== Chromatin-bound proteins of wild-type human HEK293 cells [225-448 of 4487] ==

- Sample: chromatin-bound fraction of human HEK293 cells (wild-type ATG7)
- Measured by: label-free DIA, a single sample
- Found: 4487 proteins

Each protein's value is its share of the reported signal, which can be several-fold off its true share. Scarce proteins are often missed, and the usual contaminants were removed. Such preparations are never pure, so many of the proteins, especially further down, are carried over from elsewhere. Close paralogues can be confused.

Rank	Gene	Accession	Name	Abundance (%)	Known location
225	C1QBP	Q07021	Complement component 1 Q subcomponent-binding protein, mitochondrial	0.078	mitochondrion and nucleus
226	HCFC1	P51610	Host cell factor 1	0.077	cytoplasm and nucleus
227	CEBPZ	Q03701	CCAAT/enhancer-binding protein zeta	0.076	nucleus
228	XRN2	Q9H0D6	5'-3' exoribonuclease 2	0.076	nucleus and nucleolus
229	SYNE2	Q8WXH0	Nesprin-2	0.076	nucleus and sarcoplasmic reticulum membrane
230	SMU1	Q2TAY7	WD40 repeat-containing protein SMU1	0.075	cytoplasm and nucleus
231	KHDRBS1	Q07666	KH domain-containing, RNA-binding, signal transduction-associated protein 1	0.075	nucleus and cytoplasm
232	PRP4K	Q13523	Serine/threonine-protein kinase PRP4 homolog	0.074	nucleus and chromosome
233	PRPF40A	O75400	Pre-mRNA-processing factor 40 homolog A	0.074	nucleus
234	DDX27	Q96GQ7	Probable ATP-dependent RNA helicase DDX27	0.074	nucleus and nucleolus
235	RPS10	P46783	Small ribosomal subunit protein eS10	0.074	cytoplasm and nucleus
236	RAD21	O60216	Double-strand-break repair protein rad21 homolog	0.073	nucleus and chromosome
237	ZNF326	Q5BKZ1	DBIRD complex subunit ZNF326	0.073	nucleus
238	SUPT5H	O00267	Transcription elongation factor SPT5	0.073	nucleus
239	CHAMP1	Q96JM3	Chromosome alignment-maintaining phosphoprotein 1	0.072	nucleus and chromosome
240	TRRAP	Q9Y4A5	Transformation/transcription domain-associated protein	0.072	nucleus
241	RSL1D1	O76021	Ribosomal L1 domain-containing protein 1	0.072	nucleus and nucleolus
242	SRSF2	Q01130	Serine/arginine-rich splicing factor 2	0.071	nucleus and nucleoplasm
243	LIG3	P49916	DNA ligase 3	0.07	mitochondrion and nucleus
244	PRPF3	O43395	U4/U6 small nuclear ribonucleoprotein Prp3	0.07	nucleus
245	BRD2	P25440	Bromodomain-containing protein 2	0.07	nucleus and chromosome
246	BOP1	Q14137	Ribosome biogenesis protein BOP1	0.069	nucleus and nucleolus
247	SART1	O43290	U4/U6.U5 tri-snRNP-associated protein 1	0.068	nucleus
248	UTP18	Q9Y5J1	U3 small nucleolar RNA-associated protein 18 homolog	0.068	nucleus and nucleolus
249	DNTTIP2	Q5QJE6	Deoxynucleotidyltransferase terminal-interacting protein 2	0.068	nucleus and nucleolus
250	RPL12	P30050	Large ribosomal subunit protein uL11	0.068	cytoplasm
251	API5	Q9BZZ5	Apoptosis inhibitor 5	0.068	nucleus and cytoplasm
252	RPL13A	P40429	Large ribosomal subunit protein uL13	0.068	cytoplasm
253	RPL27A	P46776	Large ribosomal subunit protein uL15	0.067	cytoplasm
254	SYMPK	Q92797	Symplekin	0.066	cytoplasm and cytoskeleton
255	POLR1B	Q9H9Y6	DNA-directed RNA polymerase I subunit RPA2	0.066	nucleus and nucleolus
256	EXOSC10	Q01780	Exosome complex component 10	0.066	cytoplasm and nucleus
257	BAZ1A	Q9NRL2	Bromodomain adjacent to zinc finger domain protein 1A	0.066	nucleus
258	UTP4	Q969X6	U3 small nucleolar RNA-associated protein 4 homolog	0.066	nucleus and nucleolus
259	RPS18	P62269	Small ribosomal subunit protein uS13	0.065	cytoplasm
260	AQR	O60306	RNA helicase aquarius	0.065	nucleus and nucleoplasm
261	BPTF	Q12830	Nucleosome-remodeling factor subunit BPTF	0.065	cytoplasm and nucleus
262	DCAF13	Q9NV06	DDB1- and CUL4-associated factor 13	0.065	nucleus and nucleolus
263	ACIN1	Q9UKV3	Apoptotic chromatin condensation inducer in the nucleus	0.064	nucleus and nucleoplasm
264	NXF1	Q9UBU9	Nuclear RNA export factor 1	0.063	nucleus and nucleoplasm
265	SNRPB	P14678	Small nuclear ribonucleoprotein-associated proteins B and B'	0.063	cytoplasm and cytosol
266	RPL27	P61353	Large ribosomal subunit protein eL27	0.063	cytoplasm and cytosol
267	CENPF	P49454	Centromere protein F	0.062	cytoplasm and perinuclear region
268	NUP214	P35658	Nuclear pore complex protein Nup214	0.062	nucleus and nuclear pore complex
269	KHSRP	Q92945	Far upstream element-binding protein 2	0.062	nucleus and cytoplasm
270	SND1	Q7KZF4	Staphylococcal nuclease domain-containing protein 1	0.062	cytoplasm and nucleus
271	LAS1L	Q9Y4W2	Ribosomal biogenesis protein LAS1L	0.061	nucleus and nucleolus
272	USP7	Q93009	Ubiquitin carboxyl-terminal hydrolase 7	0.061	nucleus and cytoplasm
273	SARNP	P82979	SAP domain-containing ribonucleoprotein	0.061	nucleus
274	RBM10	P98175	RNA-binding protein 10	0.061	nucleus
275	RBM17	Q96I25	Splicing factor 45	0.061	nucleus
276	PRPF4	O43172	U4/U6 small nuclear ribonucleoprotein Prp4	0.061	nucleus
277	RPLP0	P05388	Large ribosomal subunit protein uL10	0.061	nucleus and cytoplasm
278	TCERG1	O14776	Transcription elongation regulator 1	0.06	nucleus
279	MYL12B	O14950	Myosin regulatory light chain 12B	0.06	
280	MYL12A	P19105	Myosin regulatory light chain 12A	0.06	
281	NUP153	P49790	Nuclear pore complex protein Nup153	0.06	nucleus and nuclear pore complex
282	RPL30	P62888	Large ribosomal subunit protein eL30	0.06	cytoplasm
283	RPS7	P62081	Small ribosomal subunit protein eS7	0.059	cytoplasm and cytoskeleton
284	CPSF1	Q10570	Cleavage and polyadenylation specificity factor subunit 1	0.059	nucleus and nucleoplasm
285	HNRNPH3	P31942	Heterogeneous nuclear ribonucleoprotein H3	0.059	nucleus
286	RPL13	P26373	Large ribosomal subunit protein eL13	0.059	cytoplasm
287	HSPA5	P11021	Endoplasmic reticulum chaperone BiP	0.059	endoplasmic reticulum and melanosome
288	FUBP3	Q96I24	Far upstream element-binding protein 3	0.058	nucleus
289	TRIP12	Q14669	E3 ubiquitin-protein ligase TRIP12	0.058	nucleus and nucleoplasm
290	RBMXL1	Q96E39	RNA binding motif protein, X-linked-like-1	0.058	nucleus
291	RBMX	P38159	RNA-binding motif protein, X chromosome	0.058	nucleus
292	BUD31	P41223	Protein BUD31 homolog	0.058	nucleus
293	RRP1B	Q14684	Ribosomal RNA processing protein 1 homolog B	0.058	nucleus and nucleolus
294	HDAC2	Q92769	Histone deacetylase 2	0.058	nucleus and cytoplasm
295	CBX3	Q13185	Chromobox protein homolog 3	0.057	nucleus
296	RBBP4	Q09028	Histone-binding protein RBBP4	0.057	nucleus and chromosome
297	NUP155	O75694	Nuclear pore complex protein Nup155	0.057	nucleus and nuclear pore complex
298	RRP1	P56182	Ribosomal RNA processing protein 1 homolog A	0.057	nucleus and nucleolus
299	RPL5	P46777	Large ribosomal subunit protein uL18	0.057	cytoplasm and nucleus
300	STAG2	Q8N3U4	Cohesin subunit SA-2	0.057	nucleus and chromosome
301	SNW1	Q13573	SNW domain-containing protein 1	0.056	nucleus
302	POGZ	Q7Z3K3	Pogo transposable element with ZNF domain	0.056	nucleus and chromosome
303	GATAD2A	Q86YP4	Transcriptional repressor p66-alpha	0.056	nucleus and chromosome
304	UTP15	Q8TED0	U3 small nucleolar RNA-associated protein 15 homolog	0.056	nucleus and nucleolus
305	DDX1	Q92499	ATP-dependent RNA helicase DDX1	0.056	nucleus and cytoplasm
306	SCML2	Q9UQR0	Sex comb on midleg-like protein 2	0.056	nucleus
307	FUS	P35637	RNA-binding protein FUS	0.056	nucleus
308	SSRP1	Q08945	FACT complex subunit SSRP1	0.056	nucleus and nucleolus
309	H1-10	Q92522	Histone H1.10	0.056	nucleus and chromosome
310	RPSA	P08865	Small ribosomal subunit protein uS2	0.056	cell membrane and cytoplasm
311	EEF1G	P26641	Elongation factor 1-gamma	0.056	
312	YLPM1	P49750	YLP motif-containing protein 1	0.056	nucleus
313	GAR1	Q9NY12	H/ACA ribonucleoprotein complex subunit 1	0.055	nucleus and nucleolus
314	PES1	O00541	Pescadillo homolog	0.055	nucleus and nucleolus
315	DIDO1	Q9BTC0	Death-inducer obliterator 1	0.055	cytoplasm and nucleus
316	IQGAP1	P46940	Ras GTPase-activating-like protein IQGAP1	0.055	cell membrane and nucleus
317	CPSF2	Q9P2I0	Cleavage and polyadenylation specificity factor subunit 2	0.054	nucleus
318	RPS27A	P62979	Ubiquitin-ribosomal protein eS31 fusion protein	0.054	cytoplasm and nucleus
319	ZFR	Q96KR1	Zinc finger RNA-binding protein	0.054	nucleus and cytoplasm
320	SIN3A	Q96ST3	Paired amphipathic helix protein Sin3a	0.054	nucleus and nucleolus
321	CKAP4	Q07065	Cytoskeleton-associated protein 4	0.054	endoplasmic reticulum and cell membrane
322	EMG1	Q92979	Ribosomal RNA small subunit methyltransferase NEP1	0.053	nucleus and nucleolus
323	THOC1	Q96FV9	THO complex subunit 1	0.053	nucleus and nucleoplasm
324	HNRNPF	P52597	Heterogeneous nuclear ribonucleoprotein F	0.053	nucleus and nucleoplasm
325	SNRPC	P09234	U1 small nuclear ribonucleoprotein C	0.053	nucleus
326	NUP160	Q12769	Nuclear pore complex protein Nup160	0.052	nucleus and nuclear pore complex
327	CLTC	Q00610	Clathrin heavy chain 1	0.052	cytoplasmic vesicle membrane and membrane
328	HELLS	Q9NRZ9	Lymphoid-specific helicase	0.052	nucleus
329	MYL6	P60660	Myosin light polypeptide 6	0.052	
330	NPM3	O75607	Nucleoplasmin-3	0.052	nucleus and nucleolus
331	DDX41	Q9UJV9	Probable ATP-dependent RNA helicase DDX41	0.051	nucleus and cytoplasm
332	AATF	Q9NY61	Protein AATF	0.051	nucleus and nucleolus
333	MTA1	Q13330	Metastasis-associated protein MTA1	0.051	nucleus and cytoplasm
334	RPS3A	P61247	Small ribosomal subunit protein eS1	0.051	cytoplasm and nucleus
335	NEFL	P07196	Neurofilament light polypeptide	0.051	cell projection and axon
336	TPX2	Q9ULW0	Targeting protein for Xklp2	0.051	nucleus and cytoplasm
337	SAFB2	Q14151	Scaffold attachment factor B2	0.051	cytoplasm and nucleus
338	LRPPRC	P42704	Leucine-rich PPR motif-containing protein, mitochondrial	0.051	mitochondrion and nucleus
339	NOP14	P78316	Nucleolar protein 14	0.05	nucleus and nucleolus
340	BUB3	O43684	Mitotic checkpoint protein BUB3	0.05	nucleus and chromosome
341	NCOA5	Q9HCD5	Nuclear receptor coactivator 5	0.05	nucleus
342	CDC40	O60508	Pre-mRNA-processing factor 17	0.05	nucleus
343	RPL23	P62829	Large ribosomal subunit protein uL14	0.05	cytoplasm
344	RPS25	P62851	Small ribosomal subunit protein eS25	0.05	cytoplasm
345	MRE11	P49959	Double-strand break repair protein MRE11	0.049	nucleus and chromosome
346	EBNA1BP2	Q99848	Probable rRNA-processing protein EBP2	0.049	nucleus and nucleolus
347	RRP15	Q9Y3B9	RRP15-like protein	0.049	
348	U2SURP	O15042	U2 snRNP-associated SURP motif-containing protein	0.049	nucleus
349	CDC73	Q6P1J9	Parafibromin	0.049	nucleus
350	TJP1	Q07157	Tight junction protein 1	0.049	cell membrane and cell junction
351	WDR18	Q9BV38	WD repeat-containing protein 18	0.049	nucleus and nucleolus
352	PAF1	Q8N7H5	RNA polymerase II-associated factor 1 homolog	0.048	nucleus
353	RPL6	Q02878	Large ribosomal subunit protein eL6	0.048	cytoplasm and cytosol
354	RPS8	P62241	Small ribosomal subunit protein eS8	0.048	cytoplasm and membrane
355	ARID1A	O14497	AT-rich interactive domain-containing protein 1A	0.048	nucleus
356	PCBP1	Q15365	Poly(rC)-binding protein 1	0.048	nucleus and cytoplasm
357	AHCTF1	Q8WYP5	Protein ELYS	0.048	cytoplasm and nucleus
358	WDR12	Q9GZL7	Ribosome biogenesis protein WDR12	0.048	nucleus and nucleolus
359	PARN	O95453	Poly(A)-specific ribonuclease PARN	0.048	nucleus and cytoplasm
360	TASOR	Q9UK61	Protein TASOR	0.048	nucleus and chromosome
361	EXOSC2	Q13868	Exosome complex component RRP4	0.047	cytoplasm and nucleus
362	RBM12B	Q8IXT5	RNA-binding protein 12B	0.047	
363	UTP20	O75691	Small subunit processome component 20 homolog	0.047	nucleus and nucleolus
364	DDX10	Q13206	Probable ATP-dependent RNA helicase DDX10	0.047	cytoplasm and nucleus
365	JUP	P14923	Junction plakoglobin	0.047	cell junction and adherens junction
366	RPS12	P25398	Small ribosomal subunit protein eS12	0.046	cytoplasm and nucleus
367	CKAP5	Q14008	Cytoskeleton-associated protein 5	0.046	cytoplasm and cytoskeleton
368	HP1BP3	Q5SSJ5	Heterochromatin protein 1-binding protein 3	0.046	nucleus and chromosome
369	RPRD2	Q5VT52	Regulation of nuclear pre-mRNA domain-containing protein 2	0.046	
370	NCBP1	Q09161	Nuclear cap-binding protein subunit 1	0.046	nucleus and cytoplasm
371	TRA2A	Q13595	Transformer-2 protein homolog alpha	0.045	nucleus
372	TP53	P04637	Cellular tumor antigen p53	0.045	cytoplasm and nucleus
373	NSA2	O95478	Ribosome biogenesis protein NSA2 homolog	0.045	nucleus and nucleolus
374	GTF3C5	Q9Y5Q8	General transcription factor 3C polypeptide 5	0.045	nucleus
375	SMARCB1	Q12824	SWI/SNF-related matrix-associated actin-dependent regulator of chromatin subfamily B member 1	0.045	nucleus
376	SMARCA1	P28370	SWI/SNF-related matrix-associated actin-dependent regulator of chromatin subfamily A member 1	0.045	nucleus and chromosome
377	CSTF2	P33240	Cleavage stimulation factor subunit 2	0.044	nucleus
378	RPS28	P62857	Small ribosomal subunit protein eS28	0.044	cytoplasm and cytosol
379	ABCF1	Q8NE71	ATP-binding cassette sub-family F member 1	0.044	cytoplasm and nucleus
380	SSB	P05455	Lupus La protein	0.044	nucleus
381	BMS1	Q14692	Ribosome biogenesis protein BMS1 homolog	0.044	nucleus and nucleolus
382	WDR46	O15213	WD repeat-containing protein 46	0.044	nucleus and nucleolus
383	HADHA	P40939	Trifunctional enzyme subunit alpha, mitochondrial	0.044	mitochondrion
384	RPS13	P62277	Small ribosomal subunit protein uS15	0.044	cytoplasm and nucleus
385	ANAPC7	Q9UJX3	Anaphase-promoting complex subunit 7	0.043	cytoplasm and cytoskeleton
386	RPS16	P62249	Small ribosomal subunit protein uS9	0.043	cytoplasm and nucleus
387	RPLP2	P05387	Large ribosomal subunit protein P2	0.043	
388	PDS5A	Q29RF7	Sister chromatid cohesion protein PDS5 homolog A	0.043	nucleus
389	NUP210	Q8TEM1	Nuclear pore membrane glycoprotein 210	0.043	nucleus and nuclear pore complex
390	SMARCA4	P51532	SWI/SNF-related matrix-associated actin-dependent regulator of chromatin subfamily A member 4	0.042	nucleus
391	BAZ2A	Q9UIF9	Bromodomain adjacent to zinc finger domain protein 2A	0.042	nucleus and nucleolus
392	IARS1	P41252	Isoleucine--tRNA ligase, cytoplasmic	0.042	cytoplasm and cytosol
393	CHAF1B	Q13112	Chromatin assembly factor 1 subunit B	0.042	nucleus and cytoplasm
394	TARDBP	Q13148	TAR DNA-binding protein 43	0.042	nucleus and cytoplasm
395	WDR33	Q9C0J8	pre-mRNA 3' end processing protein WDR33	0.042	nucleus
396	VCP	P55072	Transitional endoplasmic reticulum ATPase	0.042	cytoplasm and cytosol
397	RPL23A	P62750	Large ribosomal subunit protein uL23	0.042	cytoplasm and nucleus
398	TRAP1	Q12931	Heat shock protein 75 kDa, mitochondrial	0.042	mitochondrion
399	XRCC1	P18887	DNA repair protein XRCC1	0.042	nucleus and chromosome
400	SNRPA	P09012	U1 small nuclear ribonucleoprotein A	0.041	nucleus
401	RFC4	P35249	Replication factor C subunit 4	0.041	nucleus
402	ESF1	Q9H501	ESF1 homolog	0.041	nucleus and nucleolus
403	EIF2S1	P05198	Eukaryotic translation initiation factor 2 subunit 1	0.041	cytoplasm and stress granule
404	THOC5	Q13769	THO complex subunit 5	0.041	nucleus and cytoplasm
405	HNRNPH2	P55795	Heterogeneous nuclear ribonucleoprotein H2	0.041	nucleus and nucleoplasm
406	PA2G4	Q9UQ80	Proliferation-associated protein 2G4	0.041	cytoplasm and nucleus
407	PUF60	Q9UHX1	Poly(U)-binding-splicing factor PUF60	0.041	nucleus
408	MYEF2	Q9P2K5	Myelin expression factor 2	0.041	nucleus
409	COX4I1	P13073	Cytochrome c oxidase subunit 4 isoform 1, mitochondrial	0.04	mitochondrion
410	RPS9	P46781	Small ribosomal subunit protein uS4	0.04	cytoplasm and nucleus
411	RPL14	P50914	Large ribosomal subunit protein eL14	0.04	cytoplasm
412	YWHAE	P62258	14-3-3 protein epsilon	0.04	nucleus and cytoplasm
413	EPRS1	P07814	Bifunctional glutamate/proline--tRNA ligase	0.04	cytoplasm and cytosol
414	NUP54	Q7Z3B4	Nucleoporin p54	0.04	nucleus and nuclear pore complex
415	BCAS2	O75934	Pre-mRNA-splicing factor SPF27	0.039	nucleus and nucleolus
416	INTS1	Q8N201	Integrator complex subunit 1	0.039	nucleus
417	HACD3	Q9P035	Very-long-chain (3R)-3-hydroxyacyl-CoA dehydratase 3	0.039	endoplasmic reticulum
418	THOC6	Q86W42	THO complex subunit 6	0.039	nucleus
419	DHX37	Q8IY37	Probable ATP-dependent RNA helicase DHX37	0.039	nucleus and nucleolus
420	HSP90AB1	P08238	Heat shock protein HSP 90-beta	0.039	cytoplasm and melanosome
421	ADNP	Q9H2P0	Activity-dependent neuroprotector homeobox protein	0.039	nucleus and chromosome
422	CCAR2	Q8N163	Cell cycle and apoptosis regulator protein 2	0.039	nucleus and cytoplasm
423	HSPD1	P10809	60 kDa heat shock protein, mitochondrial	0.039	mitochondrion
424	RPS4X	P62701	Small ribosomal subunit protein eS4, X isoform	0.039	cytoplasm and nucleus
425	NOC4L	Q9BVI4	Nucleolar complex protein 4 homolog	0.039	nucleus and nucleolus
426	ANAPC1	Q9H1A4	Anaphase-promoting complex subunit 1	0.038	
427	LARS1	Q9P2J5	Leucine--tRNA ligase, cytoplasmic	0.038	cytoplasm
428	CPSF3	Q9UKF6	Cleavage and polyadenylation specificity factor subunit 3	0.038	nucleus
429	KDM1A	O60341	Lysine-specific histone demethylase 1A	0.038	nucleus and chromosome
430	KIF22	Q14807	Kinesin-like protein KIF22	0.038	nucleus and cytoplasm
431	RBBP7	Q16576	Histone-binding protein RBBP7	0.038	nucleus
432	NUP188	Q5SRE5	Nucleoporin NUP188	0.038	nucleus and nuclear pore complex
433	GTF3C4	Q9UKN8	General transcription factor 3C polypeptide 4	0.038	nucleus
434	RBM3	P98179	RNA-binding protein 3	0.038	nucleus and cytoplasm
435	DDX39A	O00148	ATP-dependent RNA helicase DDX39A	0.037	nucleus and cytoplasm
436	RPL18A	Q02543	Large ribosomal subunit protein eL20	0.037	cytoplasm
437	IRS4	O14654	Insulin receptor substrate 4	0.037	cell membrane
438	NIP7	Q9Y221	60S ribosome subunit biogenesis protein NIP7 homolog	0.037	nucleus and nucleolus
439	PPAN	Q9NQ55	Suppressor of SWI4 1 homolog	0.037	nucleus and nucleolus
440	PHIP	Q8WWQ0	PH-interacting protein	0.037	nucleus
441	ZMYM4	Q5VZL5	Zinc finger MYM-type protein 4	0.037	
442	FTSJ3	Q8IY81	pre-rRNA 2'-O-ribose RNA methyltransferase FTSJ3	0.037	nucleus and nucleolus
443	BRIX1	Q8TDN6	Ribosome biogenesis protein BRX1 homolog	0.036	nucleus and nucleolus
444	TFIP11	Q9UBB9	Tuftelin-interacting protein 11	0.036	cytoplasm and nucleus
445	DARS1	P14868	Aspartate--tRNA ligase, cytoplasmic	0.036	cytoplasm and cytosol
446	MACROH2A2	Q9P0M6	Core histone macro-H2A.2	0.036	nucleus and chromosome
447	CUL4B	Q13620	Cullin-4B	0.036	cytoplasm and nucleus
448	MAP1B	P46821	Microtubule-associated protein 1B	0.036	cytoplasm and cytoskeleton